# Neurospora crassa NCU09041 – L-xylulose reductase

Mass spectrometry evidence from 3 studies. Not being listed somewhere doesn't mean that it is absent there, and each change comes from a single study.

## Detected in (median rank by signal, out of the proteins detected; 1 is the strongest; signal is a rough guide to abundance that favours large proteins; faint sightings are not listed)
conidia; no. 180 of 3600 (1 study)
mycelium; no. 190 of 3600 (1 study)
cultured cells; no. 730 of 3200 (2 studies, 110 to 1400)